TG 20:3_36:4

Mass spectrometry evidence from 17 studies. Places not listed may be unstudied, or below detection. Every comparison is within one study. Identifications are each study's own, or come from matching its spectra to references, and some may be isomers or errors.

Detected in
- blood plasma (Homo sapiens) | 4 studies
- liver (Mus musculus) | 2 studies
- blood serum (Homo sapiens) | 1 study
- umbilical cord blood plasma (Homo sapiens) | 1 study
- MCF-7 cells (Homo sapiens) | 1 study
- T-47D cells (Homo sapiens) | 1 study
- feces (Homo sapiens) | 1 study
- A549 cells (Homo sapiens) | 1 study
- T3M4 cells (Homo sapiens) | 1 study
- liver tumor (Mus musculus) | 1 study
- blood plasma (Mus musculus) | 1 study
- white adipose tissue (Myotis lucifugus) | 1 study
- liver (Rattus norvegicus) | 1 study

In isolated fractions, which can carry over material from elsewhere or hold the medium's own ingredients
- SH-SY5Y cells, endolysosomes (Homo sapiens) | 1 study

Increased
- bone marrow-derived macrophages from male C57BL/6J mice | TLR2 ligand (48 h) vs no ligand, both preloaded with acetylated LDL | 2.2× (n=4)
- bone marrow-derived macrophages from male C57BL/6J mice | TLR3 ligand (48 h) vs no ligand, both preloaded with acetylated LDL | 9.8× (n=4)
- bone marrow-derived macrophages from male C57BL/6J mice | TLR4 ligand (48 h) vs no ligand, both preloaded with acetylated LDL | 18× (n=4)
- bone marrow-derived macrophages from male C57BL/6J mice | TLR7 ligand (48 h) vs no ligand, both preloaded with acetylated LDL | 15× (n=4)
- bone marrow-derived macrophages from male C57BL/6J mice | TLR9 ligand (48 h) vs no ligand, both preloaded with acetylated LDL | 2.4× (n=4)
- liver of adult male C57BL/6N mice | high fat diet vs control diet, both PBS injected | 3.8× (n=4)
- human MCF-7 breast cancer cells | giredestrant plus palbociclib (7 days) vs DMSO | 4.1× (n=4)

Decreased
- human A549 lung cancer cells with doxycycline-inducible NRF2 shRNA and rescue construct | NRF2 Neh4,5 mutant vs luciferase construct, both with doxycycline | 1.5× (n=4)